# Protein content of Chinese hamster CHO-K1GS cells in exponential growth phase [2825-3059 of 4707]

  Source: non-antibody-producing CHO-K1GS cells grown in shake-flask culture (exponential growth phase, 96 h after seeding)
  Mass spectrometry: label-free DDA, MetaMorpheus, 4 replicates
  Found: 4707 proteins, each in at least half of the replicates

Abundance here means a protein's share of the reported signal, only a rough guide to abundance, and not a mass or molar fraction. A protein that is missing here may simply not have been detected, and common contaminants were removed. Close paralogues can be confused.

  Wac – WW domain-containing adapter protein with coiled-coil [G3H3N8] | 43 ppm
  I79_015326 – Mitochondrial chaperone BCS1 [G3HWG9] | 43 ppm
  I79_000691 – Midasin [G3GSS3] | 43 ppm
  Lrrc57 – Leucine rich repeat containing 57 [G3H0X2] | 43 ppm
  Cmc2 – COX assembly mitochondrial protein [G3I0A3] | 43 ppm
  Acad11 – Acyl-CoA dehydrogenase family member 11 [G3GZH2] | 43 ppm
  I79_000076 – MOSC domain-containing protein 1, mitochondrial [G3GRD3] | 43 ppm
  I79_003073 – Chromodomain Y-like protein [G3GZ22] | 43 ppm
  I79_014180 – Phosphatidylinositol transfer protein alpha isoform [G3HTF5] | 43 ppm
  I79_012097 – Tubulin beta-6 chain [G3HMW8] | 43 ppm
  I79_020868 – tRNA (34-2'-O)-methyltransferase regulator WDR6 [G3IB76] | 43 ppm
  I79_025952 – ATP-dependent RNA helicase DHX8 [G3IPN3] | 43 ppm
  I79_017470 – Selenocysteine lyase [G3I249] | 43 ppm
  I79_001795 – ADP-sugar pyrophosphatase [G3GVP7] | 43 ppm
  I79_014765 – Methionyl-tRNA formyltransferase, mitochondrial [G3HUZ2] | 43 ppm
  I79_012199 – Ras-related GTP-binding protein [G3HN66] | 43 ppm
  I79_004096 – Metal transporter [G3H1R4] | 43 ppm
  I79_005522 – Acyl-CoA-binding protein [G3H5D5] | 43 ppm
  I79_001723 – Dehydrogenase/reductase SDR family member 7B [G3GVI4] | 43 ppm
  I79_010535 – Golgi phosphoprotein 3 [G3HIQ9] | 43 ppm
  Tmem106b – Transmembrane protein 106B [G3GW36] | 43 ppm
  Rps19bp1 – Active regulator of SIRT1 [G3IHE1] | 43 ppm
  I79_012967 – YTH domain-containing family protein [G3HQ73] | 43 ppm
  I79_018541 – TRIO and F-actin-binding protein [G3I500] | 42 ppm
  Capn5 – Calpain-5 [G3I7G1] | 42 ppm
  I79_005753 – Alpha-galactosidase [G3H604] | 42 ppm
  Gpat4 – Glycerol-3-phosphate acyltransferase 4 [G3HHI4] | 42 ppm
  I79_008087 – Adenosine 3'-phospho 5'-phosphosulfate transporter 1 [G3HC83] | 42 ppm
  I79_005155 – Vesicle transport protein USE1 [G3H4F4] | 42 ppm
  I79_003231 – Ubiquitin-like modifier-activating enzyme 5 [G3GZH1] | 42 ppm
  Slc30a7 – Zinc transporter [G3ID61] | 42 ppm
  Tigar – Fructose-2,6-bisphosphatase TIGAR [G3GUK0] | 42 ppm
  I79_023952 – UDP-N-acetylhexosamine pyrophosphorylase-like protein 1 [G3IJB9] | 42 ppm
  I79_010577 – Ras-related protein Rab-12 [G3HIU9] | 42 ppm
  I79_007256 – Putative methyltransferase NSUN5 [G3HA17] | 42 ppm
  I79_010306 – Translocation protein SEC62 [G3HI41] | 42 ppm
  Ndc80 – Kinetochore protein NDC80 [G3HXF9] | 42 ppm
  I79_017303 – Isochorismatase domain-containing protein 1 [G3I1P0] | 42 ppm
  I79_025784 – palmitoyl-protein hydrolase [G3IP80] | 42 ppm
  I79_005832 – N-acetylglucosamine-1-phosphotransferase subunits alpha/beta [G3H678] | 42 ppm
  I79_016237 – Protein YIPF3 [G3HYU5] | 42 ppm
  I79_012552 – Ribosomal RNA-processing protein 42 [G3HP48] | 42 ppm
  Slc7a6 – Y+L amino acid transporter 2 [G3HKV8] | 42 ppm
  I79_000094 – RRP15-like protein [G3GRE9] | 42 ppm
  LOC100755704 – Thioredoxin-like protein [G3IAA6] | 42 ppm
  I79_016924 – Coiled-coil domain-containing protein 6 [G3I0N6] | 42 ppm
  Xpnpep1 – Xaa-Pro aminopeptidase 1 [G3IAG0] | 42 ppm
  Mgat2 – Alpha-1,6-mannosyl-glycoprotein 2-beta-N-acetylglucosaminyltransferase [G3IH20] | 41 ppm
  I79_010204 – Signal recognition particle 14 kDa protein [G3HHU4] | 41 ppm
  Dnajb1 – DnaJ heat shock protein family (Hsp40) member B1 [G3HD21] | 41 ppm
  I79_024376 – Collagen alpha-2(V) chain [G3IKH3] | 41 ppm
  Gid8 – GID complex subunit 8 homolog [G3HGX7] | 41 ppm
  Tead1 – Transcriptional enhancer factor TEF-1 [G3HUV1] | 41 ppm
  I79_026056 – Pre-mRNA-processing-splicing factor 8 [G3IPX1] | 41 ppm
  I79_011787 – Kinase D-interacting substrate of 220 kDa [G3HM39] | 41 ppm
  I79_019257 – Histone deacetylase complex subunit SAP130 [G3I6X8] | 41 ppm
  H671_7g18211 – Integrator complex subunit 2 [G3I6L8] | 41 ppm
  I79_001724 – Transmembrane protein 11 [G3GVI5] | 41 ppm
  I79_005678 – Chromobox protein-like 1 [G3H5T7] | 41 ppm
  Zcchc8 – Zinc finger CCHC domain-containing protein 8 [G3H270] | 41 ppm
  Polg – DNA polymerase subunit gamma-1 [G3IAQ7] | 41 ppm
  I79_003112 – ADP-ribosylation factor [G3GZ81] | 41 ppm
  Cggbp1 – CGG triplet repeat-binding protein 1 [G3GYF2] | 41 ppm
  Nudcd3 – NudC domain containing 3 [G3HMA9] | 41 ppm
  I79_003861 – CLIP-associating protein 1 [G3H137] | 41 ppm
  I79_000105 – Centromere protein F [G3GRF9] | 41 ppm
  I79_020092 – Protein DDI1-like 2 [G3I958] | 41 ppm
  I79_013033 – 60S ribosome subunit biogenesis protein NIP7-like [G3HQD6] | 41 ppm
  Mmaa – Metabolism of cobalamin associated A [G3H9G9] | 41 ppm
  I79_006821 – palmitoyl-CoA hydrolase [G3H8W0] | 41 ppm
  Kif20b – Kinesin-like protein KIF20B [G3H3U9] | 41 ppm
  I79_005195 – Striatin-3 [G3H4J2] | 41 ppm
  I79_002611 – Protein NDRG3 [G3GXW5] | 41 ppm
  I79_007610 – Eukaryotic translation initiation factor 2D [G3HAZ8] | 41 ppm
  Polb – DNA polymerase [G3HHH7] | 41 ppm
  I79_003329 – Cell division cycle protein 16-like [G3GZN8] | 41 ppm
  I79_018974 – Leucine-rich repeat and calponin-likey domain-containing protein 4 [G3I662] | 41 ppm
  I79_013987 – V-type proton ATPase subunit H [G3HSY7] | 41 ppm
  Fhl2 – Four and a half LIM domains 2 [G3H5P2] | 41 ppm
  I79_016257 – Lysosome-associated membrane glycoprotein 2 [G3HYW4] | 41 ppm
  I79_011858 – Synaptobrevin-like YKT6 [G3HMA7] | 40 ppm
  I79_012009 – Protein TFG [G3HMP0] | 40 ppm
  Tfcp2 – Alpha-globin transcription factor CP2 [G3IHH3] | 40 ppm
  I79_025824 – SWI/SNF-related matrix-associated actin-dependent regulator chromatin subfamily E member 1 [G3IPB8] | 40 ppm
  Wdr89 – WD repeat-containing protein 89 [G3H4Y6] | 40 ppm
  H671_1g2647 – 6-phosphogluconolactonase [G3H4D3] | 40 ppm
  Lsm7 – U6 snRNA-associated Sm-like protein LSm7 [G3HFB8] | 40 ppm
  I79_017776 – CCR4-NOT transcription complex subunit 1 [G3I2X9] | 40 ppm
  S100a11 – Protein S100 [G3HUU6] | 40 ppm
  I79_021093 – Sterol regulatory element-binding protein 2 [G3IBR7] | 40 ppm
  Maged1 – MAGE family member D1 [G3HQ41] | 40 ppm
  I79_003758 – Huntingtin-interacting protein K [G3H0T9] | 40 ppm
  Mrpl20 – 39S ribosomal protein L20, mitochondrial [G3I429] | 40 ppm
  I79_017158 – Tyrosine-protein phosphatase non-receptor type substrate 1 [G3I1A6] | 40 ppm
  I79_020429 – 2-oxoisovalerate dehydrogenase subunit alpha [G3IA13] | 40 ppm
  I79_019613 – Dynactin subunit 1 [G3I7W4] | 40 ppm
  Plin2 – Perilipin [G3IKA3] | 40 ppm
  I79_010091 – Phosphate transporter [G3HHH4] | 40 ppm
  H671_4g13275 – Mevalonate kinase [G3HI79] | 40 ppm
  I79_006168 – non-specific serine/threonine protein kinase [G3H742] | 40 ppm
  Nacc1 – Nucleus accumbens-associated protein 1 [G3HCY8] | 40 ppm
  I79_023782 – WD repeat and FYVE domain-containing protein 1 [G3IIV4] | 40 ppm
  I79_015603 – Gelsolin [G3HX84] | 40 ppm
  I79_015673 – BAG family molecular chaperone regulator 2 [G3HXF1] | 40 ppm
  I79_010105 – Golgin subfamily A member 7 [G3HHI6] | 40 ppm
  I79_011280 – Coiled-coil domain-containing protein 51 [G3HKQ1] | 40 ppm
  Rap1a – small monomeric GTPase [G3IBI0] | 40 ppm
  I79_013257 – Cytoplasmic aconitate hydratase [G3HQZ8] | 40 ppm
  I79_007265 – 14-3-3 protein gamma [G3HA25] | 40 ppm
  I79_014722 – F-actin monooxygenase [G3HUV4] | 40 ppm
  I79_013676 – Periplakin [G3HS50] | 40 ppm
  I79_020558 – Polyadenylate-binding protein 5 [G3IAD8] | 40 ppm
  I79_023463 – Serine/threonine-protein phosphatase 2A activator [G3II02] | 40 ppm
  Pelo – Protein pelota homolog [G3HDZ6] | 39 ppm
  ATP6 – ATP synthase subunit a [Q27PQ0] | 39 ppm
  Adar – Adenosine deaminase RNA specific [G3HBY8] | 39 ppm
  Dmap1 – DNA methyltransferase 1-associated protein 1 [G3GYS5] | 39 ppm
  I79_002074 – Beta-1,3-glucosyltransferase [G3GWF3] | 39 ppm
  Ebpl – EBP like [G3H8Q7] | 39 ppm
  Tnfsf9 – TNF superfamily member 9 [G3HCL3] | 39 ppm
  I79_013138 – H-2 class I histocompatibility antigen, D-D alpha chain [G3HQN3] | 39 ppm
  I79_005886 – Ferredoxin-2, mitochondrial [G3H6D1] | 39 ppm
  I79_000706 – CDKN2A-interacting protein [G3GST5] | 39 ppm
  Flywch1 – FLYWCH-type zinc finger-containing protein 1 [G3IFB3] | 39 ppm
  I79_019552 – Zinc finger protein ZPR1 [G3I7Q5] | 39 ppm
  Foxred1 – FAD-dependent oxidoreductase domain-containing protein 1 [G3HFJ3] | 39 ppm
  I79_013500 – SWI/SNF complex subunit SMARCC2 [G3HRQ3] | 39 ppm
  I79_005760 – Serine/threonine-protein phosphatase [G3H627] | 39 ppm
  Metap1d – Methionine aminopeptidase [G3GUB5] | 39 ppm
  I79_002855 – GDP-fucose transporter 1 [G3GYH6] | 39 ppm
  B4galt7 – Beta-1,4-galactosyltransferase [G3H161] | 39 ppm
  I79_019497 – Sorting nexin-12 [G3I7K5] | 39 ppm
  H671_1g3231 – Activator of 90 kDa heat shock protein ATPase-like 2 [G3I8E0] | 39 ppm
  Timp1 – Metalloproteinase inhibitor 1 [G3IBH0] | 39 ppm
  LOC100763310 – Splicing factor U2AF subunit [G3HPQ0] | 39 ppm
  I79_008358 – Voltage-dependent P/Q-type calcium channel subunit alpha [G3HCZ0] | 39 ppm
  I79_018147 – Proteasome subunit alpha type-6 [G3I3X6] | 39 ppm
  I79_011938 – Guanine nucleotide-binding protein G(i) subunit alpha-1 [G3HMH5] | 39 ppm
  Pih1d1 – PIH1 domain-containing protein 1 [G3HZZ9] | 39 ppm
  I79_006117 – 40S ribosomal protein S2 [G3H6Z3] | 39 ppm
  I79_009654 – Cell division cycle protein 27 homolog [G3HGD0] | 39 ppm
  I79_025978 – ATP-dependent RNA helicase DHX8 [G3IPQ9] | 38 ppm
  Aspscr1 – Tether containing UBX domain for GLUT4 [G3GXC5] | 38 ppm
  I79_023151 – Integral membrane protein 2 [G3IH68] | 38 ppm
  Klhdc4 – Kelch domain containing 4 [G3GRV0] | 38 ppm
  I79_006898 – Uncharacterized protein KIAA1522 [G3H936] | 38 ppm
  Rab5a – small monomeric GTPase [G3H8L7] | 38 ppm
  I79_016484 – Golgin subfamily A member 2 [G3HZI0] | 38 ppm
  I79_007194 – ADP-ribosylhydrolase ARH3 [G3H9W3] | 38 ppm
  Tuba8 – Tubulin alpha chain [G3HQ80] | 38 ppm
  CHO-CR – Carbonyl reductase (NADPH) [Q9JJN7] | 38 ppm
  I79_010085 – Mitochondrial ornithine transporter 1 [G3HHJ8] | 38 ppm
  I79_019215 – Two pore calcium channel protein 1 [G3I6T7] | 38 ppm
  I79_025672 – RNA helicase [G3INX6] | 38 ppm
  Psrc1 – Proline and serine rich coiled-coil 1 [G3I7B0] | 38 ppm
  I79_007370 – Interferon-inducible double stranded RNA-dependent protein kinase activator A [G3HAC2] | 38 ppm
  I79_008479 – Eukaryotic translation elongation factor 1 epsilon-1 [G3HDA0] | 38 ppm
  I79_003425 – Phosphatidylinositol 4-kinase type 2 [G3GZX7] | 38 ppm
  LOC100754039 – NADH dehydrogenase [ubiquinone] 1 beta subcomplex subunit 1 [G3I1H8] | 38 ppm
  I79_009033 – Thioredoxin reductase 2, mitochondrial [G3HEP5] | 38 ppm
  I79_016639 – Nucleobindin-1 [G3HZX6] | 38 ppm
  Erc1 – ELKS/RAB6-interacting/CAST family member 1 [G3H873] | 38 ppm
  I79_004005 – Heparan-alpha-glucosaminide N-acetyltransferase [G3H1H9] | 38 ppm
  I79_014320 – Condensin-2 complex subunit G2 [G3HTU0] | 38 ppm
  I79_020413 – Replication factor C subunit 3 [G3I9Z9] | 38 ppm
  I79_017697 – E2 ubiquitin-conjugating enzyme [G3I2Q4] | 38 ppm
  I79_004655 – ADP-ribosylation factor-like protein 8B [G3H346] | 38 ppm
  I79_024771 – NF-X1-type zinc finger protein NFXL1 [G3ILK3] | 38 ppm
  Osbpl9 – Oxysterol-binding protein [G3GVY6] | 38 ppm
  I79_011633 – Replication factor C subunit 2 [G3HLP3] | 38 ppm
  I79_009587 – Proline-rich protein PRCC [G3HG68] | 38 ppm
  I79_022501 – Periphilin-1 [G3IFH9] | 38 ppm
  I79_011688 – palmitoyl-CoA hydrolase [G3HLU4] | 38 ppm
  I79_020345 – B-cell CLL/lymphoma 7 protein family member C [G3I9T5] | 38 ppm
  I79_015010 – E3 ubiquitin-protein ligase makorin-2 [G3HVN2] | 38 ppm
  I79_010267 – Copper transport protein [G3HI05] | 38 ppm
  Clcn7 – Chloride channel protein [G3HBX6] | 38 ppm
  I79_017496 – Protein YIPF [G3I270] | 38 ppm
  Oxa1l – Mitochondrial inner membrane protein OXA1L [G3HRC8] | 38 ppm
  I79_023487 – Syntaxin-5 [G3II26] | 37 ppm
  Cdca3 – Cell division cycle associated 3 [G3GUP6] | 37 ppm
  Hddc3 – Guanosine-3',5'-bis(diphosphate) 3'-pyrophosphohydrolase MESH1 [G3IG19] | 37 ppm
  I79_001944 – Transmembrane protein 168 [G3GW33] | 37 ppm
  I79_004095 – Metal transporter [G3H1R3] | 37 ppm
  I79_009500 – Mitogen-activated protein kinase 1 [G3HFY3] | 37 ppm
  I79_021812 – Transcription factor p65 [G3IDM9] | 37 ppm
  I79_004170 – Splicing factor, arginine/serine-rich 4 [G3H1X8] | 37 ppm
  Armc8 – Armadillo repeat-containing protein 8 [G3HEX6] | 37 ppm
  I79_007210 – Cell division cycle 5-related protein [G3H9X8] | 37 ppm
  I79_019580 – Sec1 family domain-containing protein 2 [G3I7T2] | 37 ppm
  I79_003856 – Translin [G3H133] | 37 ppm
  I79_001404 – Myeloid leukemia factor 2 [G3GUN7] | 37 ppm
  I79_001099 – Condensin-2 complex subunit D3 [G3GTW0] | 37 ppm
  I79_017842 – Myeloid-associated differentiation marker [G3I341] | 37 ppm
  I79_008195 – protein-tyrosine-phosphatase [G3HCI4] | 37 ppm
  Sdc4 – Syndecan [G3HLT3] | 37 ppm
  I79_003658 – Integrator complex subunit 9 [G3H0J8] | 37 ppm
  I79_022052 – Exosome complex exonuclease RRP4 [G3IEA7] | 37 ppm
  I79_024034 – DNA-directed RNA polymerase I subunit RPA43 [G3IJJ9] | 37 ppm
  Med17 – Mediator of RNA polymerase II transcription subunit 17 [G3HSP6] | 37 ppm
  gag – Gag polyprotein [G3GSE2] | 37 ppm
  Ciapin1 – Anamorsin [G3HIL4] | 37 ppm
  I79_018226 – Tubulin-specific chaperone D [G3I449] | 36 ppm
  I79_018836 – Pleckstrin-likey-like domain family B member 1 [G3I5S9] | 36 ppm
  I79_013789 – Cordon-bleu protein-like 1 [G3HSF8] | 36 ppm
  Stat1 – Signal transducer and activator of transcription [G3I9F9] | 36 ppm
  Mettl16 – U6 small nuclear RNA (adenine-(43)-N(6))-methyltransferase [G3HVB9] | 36 ppm
  I79_006250 – Glia maturation factor [G3H7C1] | 36 ppm
  I79_013757 – DBIRD complex subunit ZNF326 [G3HSC7] | 36 ppm
  Slc29a2 – Equilibrative nucleoside transporter 2 [G3I2H4] | 36 ppm
  I79_016735 – UBX domain-containing protein 1 [G3I059] | 36 ppm
  I79_007063 – Hepatocyte growth factor receptor [G3H9I9] | 36 ppm
  Cd276 – CD276 antigen [G3HEI9] | 36 ppm
  I79_004707 – Inverted formin-2 [G3H392] | 36 ppm
  Bet1l – BET1-like protein [G3IMD8] | 36 ppm
  I79_016505 – UPF0183 protein C16orf70-like [G3HZJ9] | 36 ppm
  Ftsj1 – Putative tRNA (cytidine(32)/guanosine(34)-2'-O)-methyltransferase [G3HNE4] | 36 ppm
  I79_021947 – Transmembrane protein 132A [G3IE06] | 36 ppm
  I79_006764 – Acidic leucine-rich nuclear phosphoprotein 32 family member [G3H8Q4] | 36 ppm
  Rab5b – small monomeric GTPase [G3HRK4] | 36 ppm
  I79_009055 – Citrate transport protein [G3HER1] | 36 ppm
  Dr1 – Protein Dr1 [G3HED6] | 36 ppm
  I79_018470 – ER membrane protein complex subunit 10 [G3I4T2] | 36 ppm
  Zcchc9 – Zinc finger CCHC domain-containing protein 9 [G3I7B9] | 36 ppm
  I79_005440 – Folliculin-interacting protein 1 [G3H568] | 36 ppm
  I79_006586 – Cat eye syndrome critical region protein 5-like [G3H886] | 36 ppm
  I79_014078 – Niemann-Pick C1 protein [G3HT60] | 36 ppm
  I79_020682 – Fanconi anemia group I protein-like [G3IAQ6] | 36 ppm
  Luc7l – Putative RNA-binding protein Luc7-like 1 [G3HBR9] | 36 ppm
  Tmem231 – Transmembrane protein 231 [G3I4N6] | 36 ppm
  I79_019962 – Wiskott-Aldrich syndrome protein family member [G3I8T3] | 36 ppm
  I79_003493 – ubiquitinyl hydrolase 1 [G3H045] | 36 ppm
  I79_012300 – Acyl-coenzyme A thioesterase 2, mitochondrial [G3HNG2] | 35 ppm
  LOC100765294 – Oligosaccharyltransferase complex subunit [G3IDN9] | 35 ppm
  I79_022042 – Arf-GAP domain and FG repeats-containing protein 1 [G3IE98] | 35 ppm